# Proteome of Aspergillus oryzae mycelium expressing mCherry from the Ao_0583 core promoter, grown on glucose (1 to 325 of 1950)

Aspergillus oryzae is an edible filamentous fungus used in fermented foods and protein production. This strain carries mCherry, integrated at a neutral genomic locus, under the control of a 200-bp core promoter (Ao_0583). The promoter is driven by a synthetic expression system in which an engineered transcription factor (Bm3R1-VP16) binds upstream activating sequences. Mycelium was grown in liquid defined medium with glucose as the sole carbon source for 96 h, then lyophilized for proteomics.

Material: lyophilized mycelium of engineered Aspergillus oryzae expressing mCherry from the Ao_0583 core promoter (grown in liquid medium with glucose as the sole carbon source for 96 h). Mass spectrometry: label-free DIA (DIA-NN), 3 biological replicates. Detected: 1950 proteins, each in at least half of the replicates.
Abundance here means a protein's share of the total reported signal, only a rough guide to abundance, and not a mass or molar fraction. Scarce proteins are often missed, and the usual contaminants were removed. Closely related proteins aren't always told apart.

rank	gene name	protein name	abundance (ppm)
1	gpdA	Glyceraldehyde-3-phosphate dehydrogenase	22000
2	AO090009000405	ADP/ATP translocase	19000
3	AO090010000482	ATP synthase subunit beta	17000
4	tef1	Elongation factor 1-alpha	17000
5	AO090005000617	ATP synthase subunit alpha	15000
6	enoA	Enolase	11000
7	pgkA	Phosphoglycerate kinase	11000
8	AO090012000995	Endoplasmic reticulum chaperone BIP	11000
9	amy3/amy1	Alpha-amylase A type-3	10000
10	AO090020000450	eIF-5a domain-containing protein	10000
11	pdcA	Pyruvate decarboxylase	9300
12	AO090005000438	malate dehydrogenase	8700
13	AO090102000620	HATPase_c domain-containing protein	8300
14	catB	Catalase B	7600
15	AO090010000463	NAD(P)-bd_dom domain-containing protein	7500
16	AO090010000640	Amino_oxidase domain-containing protein	6900
17	AO090023000702	Thioredoxin domain-containing protein	6800
18	AO090020000520	Transaldolase	6800
19	AO090020000403	Plasma membrane ATPase	6800
20	AO090023000837	5-methyltetrahydropteroyltriglutamate--homocysteine S-methyltransferase	6700
21	AO090003000121	6-phosphogluconate dehydrogenase, decarboxylating	6600
22	AO090023000923	Glutamate dehydrogenase	6400
23	AO090038000417	Adenosylhomocysteinase	6200
24	AO090026000260	Tr-type G domain-containing protein	6200
25	hepG	Glyceraldehyde-3-phosphate dehydrogenase B	5900
26	AO090120000215	Peptidyl-prolyl cis-trans isomerase	5800
27	sodB	Superoxide dismutase [Mn], mitochondrial	5600
28	AO090012000526	Transketolase	5400
29	AO090005001556	Pyruvate kinase	5100
30	AO090102000558	Nucleoside diphosphate kinase	5100
31	htb1	Histone H2B	5000
32	AO090102000107	DNA, SC102	4900
33	hhfA	Histone H4	4900
34	AO090120000112	Peroxiredoxin	4800
35	AO090011000838	DNA, SC011	4700
36	AO090038000357	S-adenosylmethionine synthase	4600
37	AO090102000627	Citrate synthase	4400
38	AO090011000764	DNA, SC011	4300
39	AO090009000457	PH domain-containing protein	4000
40	AO090023000801	Pyruvate carboxylase	4000
41	AO090005000428	Elongation factor 3	4000
42	fbaA	Fructose-bisphosphate aldolase	4000
43	benA56	Tubulin beta chain	3900
44	AO090102000502	Ribos_L4_asso_C domain-containing protein	3900
45	AO090003000415	Aconitate hydratase, mitochondrial	3800
46	AO090023000467	Aldedh domain-containing protein	3600
47	AO090009000634	PKS_ER domain-containing protein	3400
48	AO090020000297	S4 RNA-binding domain-containing protein	3300
49	AO090023000895	DNA, SC023	3300
50	AO090011000336	Rhodanese domain-containing protein	3300
51	AO090124000084	PKS_AT domain-containing protein	3200
52	AO090011000486	Dihydrolipoyl dehydrogenase	3200
53	AO090005001192	DNA, SC005	3100
54	AO090005000840	Tubulin alpha chain	3100
55	AO090023000205	ATP citrate synthase	3100
56	AO090023000206	CoA_binding domain-containing protein	3100
57	AO090124000083	Carrier domain-containing protein	3100
58	AO090005001601	DNA, SC005	3000
59	pgiA	Glucose-6-phosphate isomerase	3000
60	AO090005000026	DNA, SC005	2900
61	AO090005000599	Cysteine proteinase 1, mitochondrial	2900
62	AO090103000007	Endoplasmic reticulum chaperone BIP	2900
63	AO090005001302	Serine hydroxymethyltransferase	2700
64	AO090701000065	Actin, gamma	2700
65	AO090003000772	DNA, SC010	2700
66	AO090009000377	KH type-2 domain-containing protein	2600
67	AO090010000223	S5 DRBM domain-containing protein	2600
68	rps1	Small ribosomal subunit protein eS1	2600
69	AO090038000558	UTP--glucose-1-phosphate uridylyltransferase	2600
70	AO090038000295	DNA, SC038	2500
71	AO090012000436	mitochondrial processing peptidase	2400
72	AO090010000202	DNA, SC010	2400
73	AO090011000638	Iron-sulfur cluster biogenesis chaperone, mitochondrial	2400
74	tif1	ATP-dependent RNA helicase eIF4A	2300
75	AO090120000257	14_3_3 domain-containing protein	2200
76	AO090701000013	malate dehydrogenase	2200
77	AO090005000436	Acetyltransferase component of pyruvate dehydrogenase complex	2200
78	AO090003001171	Aminotran_1_2 domain-containing protein	2100
79	AO090011000202	Nitric oxide dioxygenase	2100
80	tpiA	Triosephosphate isomerase	2000
81	AO090005000265	Ribosomal_S13_N domain-containing protein	2000
82	AO090026000283	Vacuolar proton pump subunit B	2000
83	AO090026000372	ATP synthase subunit 5, mitochondrial	2000
84	pgmA	Phosphoglucomutase	2000
85	AO090003001045	Aldo_ket_red domain-containing protein	2000
86	AO090038000287	Elongation factor 1-beta	2000
87	AO090005000697	Peptidase_S9 domain-containing protein	1900
88	AO090103000331	DNA, SC103	1900
89	AO090011000774	Ribosomal_L16 domain-containing protein	1900
90	AO090003000917	40S ribosomal protein S8	1900
91	AO090003000257	Endoplasmic reticulum chaperone BIP	1900
92	AO090038000584	Rieske domain-containing protein	1900
93	AO090005001300	2,3-bisphosphoglycerate-independent phosphoglycerate mutase	1900
94	hhtA	Histone H3	1900
95	AO090003000693	Peptidase A1 domain-containing protein	1900
96	pdiA	Protein disulfide-isomerase	1900
97	AO090005000871	CVNH domain-containing protein	1900
98	AO090701000089	DNA, SC111	1900
99	AO090009000617	PfkB domain-containing protein	1900
100	AO090023000905	DNA, SC023	1800
101	AO090003000003	glutamine--fructose-6-phosphate transaminase (isomerizing)	1800
102	AO090023000645	Aminopeptidase	1800
103	AO090012000613	Ribosomal_L18_c domain-containing protein	1800
104	AO090012000624	Rieske domain-containing protein	1800
105	AO090003000422	Ribosomal_L7Ae domain-containing protein	1700
106	AO090011000590	DNA, SC011	1700
107	AO090011000954	Ribosomal_L18e/L15P domain-containing protein	1700
108	AO090012000417	Tubulin alpha chain	1700
109	AO090003000872	60S ribosomal protein L20	1700
110	AO090020000517	DNA, SC020	1600
111	AO090020000032	Ribosomal_L18e/L15P domain-containing protein	1600
112	AO090009000264	WD_REPEATS_REGION domain-containing protein	1600
113	AO090011000596	DNA, SC011	1600
114	AO090020000415	Succinate dehydrogenase [ubiquinone] flavoprotein subunit, mitochondrial	1600
115	AO090012000629	Isocitrate dehydrogenase	1600
116	AO090005000939	HRXXH domain-containing protein	1600
117	AO090005000604	ATP synthase subunit 4	1600
118	AO090011000367	Large ribosomal subunit protein uL22	1600
119	AO090011000338	DNA, SC011	1600
120	AO090005001646	glycerol-3-phosphate dehydrogenase	1600
121	AO090001000412	DNA, SC001	1600
122	AO090023000802	Clathrin heavy chain	1600
123	AO090701000557	Ketol-acid reductoisomerase, mitochondrial	1500
124	AO090102000349	V-type proton ATPase catalytic subunit A	1500
125	hta1	Histone H2A	1500
126	AO090003000053	14_3_3 domain-containing protein	1500
127	AO090003000805	60S acidic ribosomal protein P0	1500
128	AO090102000625	Cytochrome b-c1 complex subunit 2, mitochondrial	1500
129	AO090001000327	Elongation factor Tu	1500
130	cpaO	Beta-cyclopiazonate dehydrogenase	1500
131	AO090003001046	DNA, SC003	1500
132	AO090005000377	Septin-type G domain-containing protein	1500
133	AO090026000537	Rab GDP dissociation inhibitor	1500
134	AO090023000798	DNA, SC023	1400
135	AO090003001112	Acetyl-coenzyme A synthetase	1400
136	AO090005001437	inorganic diphosphatase	1400
137	AO090701000220	Carboxypeptidase	1400
138	AO090011000490	Ribosomal_S10 domain-containing protein	1400
139	AO090012000988	Glutamine amidotransferase type-2 domain-containing protein	1400
140	AO090005001225	Ribosomal_S7 domain-containing protein	1400
141	AO090011000951	Fimbrin	1300
142	AO090009000485	DNA, SC009	1300
143	AO090701000168	ATP synthase subunit d, mitochondrial	1300
144	AO090701000725	SOR_SNZ domain-containing protein	1300
145	AO090005000940	DNA, SC005	1300
146	AO090206000040	Succinate--CoA ligase	1300
147	AO090701000221	DNA, SC111	1300
148	rps0	Small ribosomal subunit protein uS2	1300
149	AO090003001132	40S ribosomal protein S6	1300
150	AO090003001055	Transket_pyr domain-containing protein	1300
151	AO090102000645	NADH-ubiquinone oxidoreductase 78 kDa subunit, mitochondrial	1300
152	AO090005001405	C-1-tetrahydrofolate synthase, cytoplasmic	1300
153	sfh5	Phosphatidylinositol transfer protein sfh5	1300
154	AO090001000413	60S ribosomal protein L27	1300
155	AO090023000654	Peroxidase	1300
156	AO090009000412	DNA, SC009	1300
157	AO090026000458	Large ribosomal subunit protein uL3	1200
158	AO090124000079	Pyruvate dehydrogenase E1 component subunit beta	1200
159	AO090010000752	CobW C-terminal domain-containing protein	1200
160	AO090011000630	Carbamoyl phosphate synthase arginine-specific large chain, mitochondrial	1200
161	AO090009000281	Tubulin beta chain	1200
162	AO090701000526	DNA, SC111	1200
163	AO090113000129	DNA, SC113	1200
164	AO090009000708	DNA, SC009	1200
165	AO090005001059	40S ribosomal protein S25	1200
166	AO090005001132	DNA, SC005	1200
167	AO090011000901	Ribosomal protein L19	1200
168	AO090023000483	Pyrimidine-specific carbamoyl phosphate synthase-aspartate carbamoyl transferase	1200
169	AO090102000360	NMT1 domain-containing protein	1100
170	AO090003000618	40S ribosomal protein S7	1100
171	AO090701000284	DNA, SC111	1100
172	AO090009000149	Peroxiredoxin	1100
173	AO090005000761	DNA, SC005	1100
174	AO090206000047	60S ribosomal protein L13	1100
175	AO090023000806	MGS domain-containing protein	1100
176	AO090009000269	Glutamine synthetase	1100
177	AO090012000287	DNA, SC012	1000
178	AO090023000140	Pyr_redox_2 domain-containing protein	1000
179	AO090003000071	DNA, SC003	1000
180	met3	Sulfate adenylyltransferase	1000
181	AO090001000710	Phosphotransferase	1000
182	AO090005001467	DNA, SC005	1000
183	cpyA	Carboxypeptidase Y homolog A	1000
184	AO090102000511	Septin-type G domain-containing protein	1000
185	AO090038000595	UDP-N-acetylglucosamine diphosphorylase	990
186	AO090009000698	Ribosomal_L23eN domain-containing protein	990
187	AO090005000812	Flavodoxin-like domain-containing protein	980
188	AO090005001404	Isocitrate dehydrogenase	970
189	AO090120000249	DNA, SC113	970
190	AO090005000274	Mitochondrial aspartate-glutamate transporter AGC1	960
191	AO090005000749	ATP synthase subunit gamma	950
192	AO090012000776	GLTP domain-containing protein	950
193	AO090005000583	DNA, SC005	950
194	AO090023000264	Aldo_ket_red domain-containing protein	940
195	AO090102000626	DNA, SC102	930
196	AO090026000254	Protein-serine/threonine kinase	920
197	AO090020000522	Probable endonuclease LCL3	920
198	AO090038000451	Obg-like ATPase 1	910
199	AO090011000790	PHB domain-containing protein	910
200	AO090120000131	DNA, SC113	910
201	pfkA	ATP-dependent 6-phosphofructokinase 1	900
202	mcr1	NADH-cytochrome b5 reductase 2	890
203	AO090012000948	Pyruvate dehydrogenase E1 component subunit alpha	880
204	AO090701000046	Formate dehydrogenase	880
205	AO090038000254	ADP-ribosylation factor	860
206	AO090009000379	DNA, SC009	860
207	AO090012000505	Isoleucine--tRNA ligase, cytoplasmic	850
208	AO090005001642	Septin-type G domain-containing protein	850
209	AO090010000644	Peptidase A1 domain-containing protein	850
210	egd2	Nascent polypeptide-associated complex subunit alpha	850
211	AO090102000226	DNA, SC102	850
212	thiA	Thiamine thiazole synthase	840
213	mpdA	Mannitol-1-phosphate 5-dehydrogenase	830
214	AO090011000230	Mannitol 2-dehydrogenase	830
215	AO090003001090	V-type proton ATPase subunit a	820
216	AO090012000855	DNA, SC012	820
217	AO090103000012	acetyl-CoA C-acetyltransferase	820
218	AO090003000729	Saccharopine dehydrogenase	820
219	AO090012000577	DNA, SC012	820
220	AO090012000601	Alpha-1,4 glucan phosphorylase	820
221	AO090003000400	DNA, SC003	820
222	AO090026000524	3-isopropylmalate dehydratase	820
223	AO090009000644	Succinate--CoA ligase	800
224	AO090005000690	Carrier domain-containing protein	790
225	AO090001000553	Complex1_30kDa domain-containing protein	790
226	act1	Actin	780
227	AO090102000142	Peptidase_M24 domain-containing protein	780
228	AO090020000313	S4 RNA-binding domain-containing protein	780
229	AO090012000248	UBA_e1_C domain-containing protein	770
230	AO090120000214	Copper transport protein	770
231	AO090120000204	Septin-type G domain-containing protein	760
232	AO090005000737	DNA, SC005	760
233	AO090011000876	Malic enzyme	760
234	prt1	Eukaryotic translation initiation factor 3 subunit B	760
235	AO090103000136	Peptidylprolyl isomerase	760
236	AO090038000249	Ribosomal protein	750
237	eglC	Probable glucan endo-1,3-beta-glucosidase eglC	740
238	AO090020000015	M20_dimer domain-containing protein	740
239	AO090010000441	DNA, SC010	740
240	AO090005000592	Cytochrome b5 heme-binding domain-containing protein	730
241	AO090003000008	Isocitrate dehydrogenase	730
242	AO090005001491	GST N-terminal domain-containing protein	730
243	AO090011000875	DNA, SC011	720
244	AO090026000404	Carn_acyltransf domain-containing protein	720
245	AO090011000588	Uricase	720
246	AO090026000708	Thioredoxin	720
247	AO090023000021	Methyltransf_11 domain-containing protein	720
248	AO090005000639	Beta-hexosaminidase	710
249	AO090701000685	SE domain-containing protein	710
250	AO090102000638	DNA, SC206	710
251	AO090005001561	Iso_dh domain-containing protein	710
252	AO090005000888	Cytochrome c domain-containing protein	700
253	pab1	Polyadenylate-binding protein, cytoplasmic and nuclear	700
254	AO090005001209	DNA, SC005	690
255	AO090120000329	DNA, SC113	690
256	AO090011000795-A	Dipeptidyl-peptidase 5	690
257	AO090003000454	GTP-binding nuclear protein	680
258	AO090012000210	tRNA-binding domain-containing protein	680
259	AO090005001077	DNA, SC005	680
260	AO090026000229	Complex1_49kDa domain-containing protein	680
261	AO090003000895	Ribosomal protein L15	670
262	AO090701000014	Ribosomal_L28e domain-containing protein	670
263	AO090005001354	Coatomer subunit alpha	670
264	AO090005000104	sphingolipid C(9)-methyltransferase	660
265	AO090001000635	1,3-beta-glucanosyltransferase	660
266	AO090012000528	PABS domain-containing protein	660
267	ALA1	Alanine--tRNA ligase	660
268	AO090038000110	DNA, SC038	660
269	gbeA	1,4-alpha-glucan-branching enzyme	650
270	AO090102000599	DNA, SC102	650
271	AO090003000270	Cytochrome b5 heme-binding domain-containing protein	650
272	AO090026000544	DNA, SC026	650
273	AO090102000639	Aminopeptidase	640
274	AO090701000749	DNA, SC111	640
275	nip1	Eukaryotic translation initiation factor 3 subunit C	640
276	AO090102000564	Pyr_redox_2 domain-containing protein	640
277	AO090005000996	Translationally-controlled tumor protein homolog	630
278	AO090701000543	KOW domain-containing protein	630
279	AO090001000546	S-methyl-5'-thioadenosine phosphorylase	630
280	AO090009000672	AA_TRNA_LIGASE_II domain-containing protein	620
281	AO090023000395	Argininosuccinate synthase	620
282	sub2	ATP-dependent RNA helicase sub2	620
283	AO090001000429	Phosphoacetylglucosamine mutase	620
284	AO090120000091	DNA, SC113	620
285	AO090011000775	Ribosomal_L7Ae domain-containing protein	620
286	AO090005000667	valine--tRNA ligase	610
287	AO090102000566	glutamate--tRNA ligase	610
288	AO090003000186	Lysine--tRNA ligase	610
289	AO090003000150	DNA, SC003	610
290	AO090011000633	RRM domain-containing protein	600
291	AO090005001150	Adenylosuccinate synthetase	600
292	AO090701000751	Aldo_ket_red domain-containing protein	600
293	AO090003001087	Aha1_N domain-containing protein	590
294	sar1	Small COPII coat GTPase sar1	590
295	AO090003000383	S10_plectin domain-containing protein	590
296	AO090026000140	arginine--tRNA ligase	580
297	AO090102000559	alpha-glucosidase	580
298	AO090003000205	sterol 14alpha-demethylase	580
299	adk1	Adenylate kinase	580
300	AO090026000603	AA_TRNA_LIGASE_II domain-containing protein	570
301	glaA	Glucoamylase	570
302	AO090038000592	40S ribosomal protein S24	570
303	AO090005001590	Eukaryotic translation initiation factor 3 subunit F	560
304	AO090020000298	DNA, SC020	560
305	AO090012000533	PHB domain-containing protein	560
306	AO090005000739	Glutathione peroxidase	560
307	AO090120000133	fumarate hydratase	560
308	AO090020000087	DNA, SC020	560
309	AO090003001047	Peptidyl-prolyl cis-trans isomerase	550
310	AO090003000831	FAD_binding_2 domain-containing protein	550
311	dbp5	ATP-dependent RNA helicase dbp5	550
312	AO090003001317	DNA, SC003	550
313	AO090020000634	Thioredoxin domain-containing protein	550
314	AO090020000497	DNA, SC020	540
315	AO090120000224	Inosine-5'-monophosphate dehydrogenase	540
316	AO090003000376	leucine--tRNA ligase	540
317	tif32	Eukaryotic translation initiation factor 3 subunit A	540
318	AO090003000721	Homoserine dehydrogenase	540
319	AO090009000712	AA_TRNA_LIGASE_II domain-containing protein	540
320	AO090672000005	Oxidored_q6 domain-containing protein	540
321	AO090011000642	AMP-binding domain-containing protein	530
322	AO090038000274	Endopolyphosphatase	530
323	AO090003001062	Superoxide dismutase	530
324	AO090003000938	Eukaryotic translation initiation factor 5A	530
325	AO090701000021	WD_REPEATS_REGION domain-containing protein	520

The mCherry reporter is the most abundant protein, well ahead of glyceraldehyde-3-phosphate dehydrogenase, which shows how strongly the synthetic expression system drives the core promoter. The rest of the top of the list is typical of growing fungal mycelium: glycolytic enzymes, ATP synthase subunits, translation elongation factors, the ER chaperone BiP and alpha-amylase.